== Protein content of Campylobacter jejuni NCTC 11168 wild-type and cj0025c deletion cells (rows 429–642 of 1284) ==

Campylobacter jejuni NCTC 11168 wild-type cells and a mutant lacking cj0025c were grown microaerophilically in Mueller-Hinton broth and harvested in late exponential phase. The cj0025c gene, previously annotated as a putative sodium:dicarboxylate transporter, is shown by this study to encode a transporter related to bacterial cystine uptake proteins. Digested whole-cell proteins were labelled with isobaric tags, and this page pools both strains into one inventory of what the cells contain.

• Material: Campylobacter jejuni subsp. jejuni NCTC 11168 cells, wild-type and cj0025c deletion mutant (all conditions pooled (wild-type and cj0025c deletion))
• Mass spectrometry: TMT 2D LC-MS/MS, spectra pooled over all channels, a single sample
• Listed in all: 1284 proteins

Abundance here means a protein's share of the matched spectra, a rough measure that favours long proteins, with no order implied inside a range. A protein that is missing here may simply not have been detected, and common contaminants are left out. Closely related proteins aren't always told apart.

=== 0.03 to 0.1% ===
gene	accession	protein
aas	Q0P9W1	Putative 2-acylglycerophosphoethanolamine acyltransferase / acyl-acyl carrier protein synthetase
ansA	Q0PC96	Cytoplasmic L-asparaginase
argB	Q9PIR8	Acetylglutamate kinase
argD	Q9PIR7	Acetylornithine aminotransferase
argF	Q9PNU6	Ornithine carbamoyltransferase, anabolic
aroB	Q9PNT2	3-dehydroquinate synthase
aroC	Q9PM41	Chorismate synthase
aroQ	Q9PJ53	3-dehydroquinate dehydratase
atpE	Q0P9W3	ATP synthase subunit c
atpF	Q0PC35	ATP synthase F0 sector B' subunit
cas9	Q0P897	CRISPR-associated endonuclease Cas9
ceuE	Q0P8Q4	Enterochelin uptake periplasmic binding protein
cgpA	Q0P7V9	Putative periplasmic protein
cheR	Q0P9X6	Chemotaxis protein methyltransferase
Cj0015c	Q0PCB0	HD domain-containing protein
Cj0020c	Q0PCA5	Cytochrome C551 peroxidase
Cj0044c	Q0PC82	Flagellar Assembly Protein A N-terminal region domain-containing protein
Cj0111	Q0PC26	Putative periplasmic protein
Cj0118	Q0PC19	tRNA(Ile)-lysidine/2-thiocytidine synthase N-terminal domain-containing protein
Cj0143c	Q0PBZ4	Putative periplasmic solute binding protein for ABC transport system
Cj0152c	Q0PBY5	Putative membrane protein
Cj0170	Q0PBW8	Class I SAM-dependent methyltransferase
Cj0183	Q0PBV6	Putative integral membrane protein with haemolysin domain
Cj0230c	Q0PBS4	Nicotinate phosphoribosyltransferase
Cj0238	Q0PBR6	Putative mechanosensitive ion channel family protein
Cj0265c	Q0PBP0	Putative cytochrome C-type haem-binding periplasmic protein
Cj0271	Q0PBN4	Bacterioferritin comigratory protein homolog
Cj0350	Q0PBF9	Chemotaxis phosphatase CheX-like domain-containing protein
Cj0352	Q0PBF7	Putative transmembrane protein
Cj0353c	Q0PBF6	Phosphatase
Cj0369c	Q0PBE1	Putative ferredoxin domain-containing integral membrane protein
Cj0372	Q0PBD8	Putative glutathionylspermidine synthase
Cj0374	Q9PIC8	Nucleotide-binding protein Cj0374
Cj0390	Q0PBC0	Putative transmembrane protein
Cj0396c	Q0PBB4	Putative lipoprotein
Cj0403	Q0PBA7	DUF1882 domain-containing protein
Cj0404	Q0PBA6	Putative transmembrane protein
Cj0411	Q0PB99	Putative ATP/GTP binding protein
Cj0412	Q0PB98	Putative ATP/GTP binding protein
Cj0413	Q0PB97	Putative periplasmic protein
Cj0436	Q0PB74	Putative pyridoxamine 5'-phosphate oxidase
Cj0459c	Q0PB54	HP0268 domain-containing protein
Cj0469	Q0PB44	Amino-acid ABC transporter ATP-binding protein
Cj0497	Q0PB16	Putative lipoprotein
Cj0515	Q0PB00	Putative periplasmic protein
Cj0529c	Q0PAY7	Putative aminodeoxychorismate lyase family protein
Cj0556	Q0PAW0	Putative amidohydrolase family protein
Cj0599	Q0PAR8	Putative OmpA family membrane protein
Cj0606	Q0PAR1	Putative secretion protein HlyD
Cj0609c	Q0PAQ8	Possible periplasmic protein
Cj0621	Q0PAP6	Protein hydE
Cj0669	Q0PAK5	ABC-transporter ATP-binding protein
Cj0690c	Q0PAI9	Putative restriction/modification enzyme
Cj0700	Q0PAH9	Chemotaxis protein
Cj0770c	Q0PAC0	Putative NLPA family lipoprotein
Cj0771c	Q0PAB9	Putative NLPA family lipoprotein
Cj0834c	Q0PA56	Ankyrin repeat-containing putative periplasmic protein
Cj0843c	Q0PA47	Putative secreted transglycosylase
Cj0849c	Q0PA41	Flagellar hook-length control protein-like C-terminal domain-containing protein
Cj0888c	Q0PA10	ABC transport system ATP-binding protein
Cj0903c	Q0P9Z5	Putative amino-acid transport protein
Cj0946	Q0P9V3	Putative lipoprotein
Cj0957c	Q0P9U2	RNA-binding protein KhpB N-terminal domain-containing protein
Cj0964	Q0P9T5	Putative periplasmic protein
Cj0991c	Q0P9R1	Putative oxidoreductase ferredoxin-type electron transport protein
Cj1005c	Q0P9P7	Putative membrane bound ATPase
Cj1006c	Q0P9P6	Putative MiaB-like tRNA modifying enzyme
Cj1007c	Q0P9P5	Putative mechanosensitive ion channel family protein
Cj1055c	Q0P9J7	Putative sulfatase family protein
Cj1094c	Q0P9G0	Putative preprotein translocase protein
Cj1101	Q0P9F3	ATP-dependent DNA helicase
Cj1106	Q0P9E8	Putative periplasmic thioredoxin
Cj1115c	Q0P9D9	Putative phosphatidylserine decarboxylase-related protein
Cj1164c	Q0P992	Transcription factor zinc-finger domain-containing protein
Cj1215	Q0P941	Putative peptidase M23 family protein
Cj1226c	Q0P930	Putative two-component sensor (Histidine kinase)
Cj1237c	Q0P919	Putative phosphatase
Cj1252	Q0P904	Putative periplasmic protein
Cj1256c	Q0P900	Putative membrane protein
Cj1275c	Q0P8Y1	Putative peptidase M23 family protein
Cj1277c	Q0P8X9	Putative ABC transporter ATP-binding protein
Cj1302	Q0P8V5	Putative HAD-superfamily phosphatase, subfamily IIIC
Cj1365c	Q0P8P4	Putative secreted serine protease
Cj1367c	Q0P8P2	Putative nucleotidyltransferase
Cj1377c	Q0P8N2	Putative ferredoxin
Cj1407c	Q0P8K7	Putative phospho-sugar mutase
Cj1419c	Q0P8J5	Putative methyltransferase
Cj1421c	Q0P8J3	Putative sugar transferase
Cj1426c	Q0P8I8	Putative methyltransferase family protein
Cj1459	Q0P8F6	Uncharacterized protein
Cj1481c	Q0P8D6	Putative helicase
Cj1482c	Q0P8D5	PD-(D/E)XK endonuclease-like domain-containing protein
Cj1483c	Q0P8D4	Putative lipoprotein
Cj1495c	Q0P8C2	DUF507 family protein
Cj1496c	Q0P8C1	Putative periplasmic protein
Cj1505c	Q0P8B3	Putative two-component response regulator (SirA-like protein)
Cj1585c	Q0P843	Putative oxidoreductase
Cj1608	Q0P820	Putative two-component regulator
Cj1633	Q0P7Z5	Putative ATP-binding protein
Cj1643	Q0P7Y5	Putative periplasmic protein
cmeD	Q0P9M1	Outer membrane component of efflux system (Multidrug efflux system CmeDEF)
cmeE	Q0P9M0	Membrane fusion component of efflux system (Mutlidrug efflux system CmeDEF)
dapB	Q9PIT2	4-hydroxy-tetrahydrodipicolinate reductase
dapF	Q9PMD8	Diaminopimelate epimerase
dcd	Q9PN07	dCTP deaminase
ddl	Q9PPC2	D-alanine--D-alanine ligase
dnaB	Q0PAV4	Replicative DNA helicase
dxs	Q9PIH8	1-deoxy-D-xylulose-5-phosphate synthase
fabD	Q0PC21	Malonyl CoA-acyl carrier protein transacylase
fabH	Q9PIH1	Beta-ketoacyl-[acyl-carrier-protein] synthase III
fabZ	Q9PIM2	3-hydroxyacyl-[acyl-carrier-protein] dehydratase FabZ
fbp	Q0PA50	Fructose-1,6-bisphosphatase class 1
fdxA	Q0PBH6	Ferredoxin
flaG	Q0PAW9	Flagellar protein
flgS	Q0PA97	Signal transduction histidine kinase
flhA	Q0PA15	Flagellar biosynthesis protein
fliD	Q9PHW6	Flagellar hook-associated protein 2
fliI	Q0PBU4	Flagellum-specific ATP synthase
fliL	Q0P8K6	Putative flagellar protein
fliM	Q0PC73	Flagellar motor switch protein
folE	P51594	GTP cyclohydrolase 1
frr	Q9PIR0	Ribosome-recycling factor
ftsY	Q0P950	Putative signal recognition particle protein
glf	Q0P8H5	UDP-galactopyranose mutase
glnQ	Q0P9Z6	Putative glutamine transport ATP-binding protein
gltX1	Q9PP78	Glutamate--tRNA ligase 1
glyQ	Q9PPK3	Glycine--tRNA ligase alpha subunit
gmhA1	Q9PNE6	Phosphoheptose isomerase 1
grpE	O69297	Protein GrpE
hddA	Q0P8I9	D-glycero-alpha-D-manno-heptose 7-phosphate kinase
hddC	Q0P8I3	Capsular polysaccharide heptosyltransferase
hemC	Q9PHW9	Porphobilinogen deaminase
hemE	Q9PN54	Uroporphyrinogen decarboxylase
hipO	P45493	Hippurate hydrolase
hisA	Q9PM74	1-(5-phosphoribosyl)-5-[(5-phosphoribosylamino)methylideneamino] imidazole-4-carboxamide isomerase
hisB	Q9PM76	Histidine biosynthesis bifunctional protein HisB
hldD	Q0P9A5	ADP-glyceromanno-heptose 6-epimerase
hsdR	Q0P876	Putative type I restriction enzyme R protein
hydA2	Q0P8L5	Putative Ni/Fe-hydrogenase small subunit
hypD	Q0PAP2	Hydrogenase isoenzymes formation protein
hypE	Q0PAP1	Hydrogenase isoenzymes formation protein
ilvA	Q0PA62	Threonine dehydratase biosynthetic
ilvH	Q0PAU2	Acetolactate synthase small subunit
ilvI	Q0PAU3	Acetolactate synthase large subunit
ispDF	Q9PM68	Bifunctional enzyme IspD/IspF
ispH	P0C632	4-hydroxy-3-methylbut-2-enyl diphosphate reductase
katA	Q59296	Catalase
kdsB	Q0PA77	3-deoxy-manno-octulosonate cytidylyltransferase
kfiD	Q0P8H3	UDP-glucose 6-dehydrogenase
kpsF	Q0P8H1	D-arabinose 5-phosphate isomerase
ldh	Q0P989	L-lactate dehydrogenase
legI	Q0P8T1	N,N'-diacetyllegionaminic acid synthase
lepA	Q9PNR1	Elongation factor 4
lepP	Q0PA34	Signal peptidase I
leuA	Q9PLV9	2-isopropylmalate synthase
livF	Q0P9N8	Branched-chain amino-acid ABC transport system ATP-binding protein
livG	Q0P9N7	Branched-chain amino-acid ABC transport system ATP-binding protein
lpxA	Q9PIM1	Acyl-[acyl-carrier-protein]--UDP-N-acetylglucosamine O-acyltransferase
lpxD	Q9PHU0	UDP-3-O-acylglucosamine N-acyltransferase
lysA	Q9PII5	Diaminopimelate decarboxylase
macB	Q0PAR0	Macrolide export ATP-binding/permease protein MacB
maf6	Q0P8R8	6-hydroxymethylpterin diphosphokinase MptE-like domain-containing protein
mdh	Q9PHY2	Probable malate dehydrogenase
metAA	Q9PLV2	Homoserine O-acetyltransferase
metC'	Q0P8L9	Putative cystathionine beta-lyase
mloB	Q0P873	Schlafen AlbA-2 domain-containing protein
moeB	Q0P9K6	Putative molybdopterin biosynthesis protein
motA	Q0PBH2	Putative flagellar motor proton channel
msbA	Q0PA87	Lipid export ABC transport protein
mutS	Q0P9K0	Putative mismatch repair protein
neuB1	Q0P9B3	Sialic acid synthase (N-acetylneuraminic acid synthetase)
nusG	Q9PI36	Transcription termination/antitermination protein NusG
obg	Q0PC41	GTPase Obg
p19	Q0P7X0	Periplasmic protein p19
panB	Q9PIK1	3-methyl-2-oxobutanoate hydroxymethyltransferase
pdxJ	Q9PN59	Pyridoxine 5'-phosphate synthase
peb1C	Q0P9X7	Probable ABC transporter ATP-binding protein PEB1C
pfs	Q0PC20	Aminodeoxyfutalosine nucleosidase
pgi	Q9PMD4	Glucose-6-phosphate isomerase
pglK	Q0P9C4	Protein glycosylation K
pheA	Q0PBJ3	Chorismate mutase/prephenate dehydratase
plsX	Q9PIH0	Phosphate acyltransferase
ppi	Q0P985	Peptidyl-prolyl cis-trans isomerase
prfB	Q9PMK5	Peptide chain release factor 2
pseC	Q0P8W3	UDP-4-amino-4,6-dideoxy-N-acetyl-beta-L-altrosamine transaminase
pseE	Q0P8S2	PseE protein
pspA	Q0PC65	Protease
pstS	Q0PAQ4	Putative periplasmic phosphate binding protein
purM	Q0P896	Phosphoribosylformylglycinamidine cyclo-ligase
purQ	Q9PHZ7	Phosphoribosylformylglycinamidine synthase subunit PurQ
pxpA	Q9PMC8	5-oxoprolinase subunit A
pyrD	Q0PA86	Dihydroorotate dehydrogenase
racS	Q0P8Z4	Two-component sensor (Histidine kinase)
recJ	Q0PC97	Putative single-stranded-DNA-specific exonuclease
recN	Q9PHM5	DNA repair protein RecN
ribH	Q9PIB9	6,7-dimethyl-8-ribityllumazine synthase
rnc	Q9PM40	Ribonuclease 3
rpmE	Q9PIX2	Large ribosomal subunit protein bL31
rpmF	Q9PIG9	Large ribosomal subunit protein bL32
rpmG	Q9PI38	Large ribosomal subunit protein bL33
rpoZ	Q9PN25	DNA-directed RNA polymerase subunit omega
rpsO	Q0PA13	Small ribosomal subunit protein uS15
sdhB	Q0PB72	Putative succinate dehydrogenase iron-sulfur protein
selA	Q9PMS2	L-seryl-tRNA(Sec) selenium transferase
ssb	O69302	Single-stranded DNA-binding protein
tgt	Q9PNT0	Queuine tRNA-ribosyltransferase
thiC	Q9PI55	Phosphomethylpyrimidine synthase
thiH	Q0P9K8	Thiazole biosynthesis protein ThiH
thiJ	Q0P9Z9	4-methyl-5(Beta-hydroxyethyl)-thiazole monophosphate synthesis protein
trmB	Q9PN20	tRNA (guanine-N(7)-)-methyltransferase
trpB	Q9PIF2	Tryptophan synthase beta chain
trpD	Q0PBG3	Anthranilate synthase component II
trpS	Q9PIB4	Tryptophan--tRNA ligase
ubiD	Q0PAX0	Putative 3-octaprenyl-4-hydroxybenzoate carboxy-lyase